== I79_007174, Splicing factor, proline-and glutamine-rich in Cricetulus griseus ==

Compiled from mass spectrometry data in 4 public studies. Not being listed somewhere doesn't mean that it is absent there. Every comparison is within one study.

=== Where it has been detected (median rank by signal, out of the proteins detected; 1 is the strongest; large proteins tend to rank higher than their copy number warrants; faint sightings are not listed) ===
• CHO-K1GS cells — #160 of 4700 (1 study)
• CHO-K1 cells — #320 of 4400 (3 studies, 260 to 380)

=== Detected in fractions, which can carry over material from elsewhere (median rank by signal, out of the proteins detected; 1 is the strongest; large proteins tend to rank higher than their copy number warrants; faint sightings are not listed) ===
• CHO cells, subcellular fractions pooled — #430 of 4600 (1 study)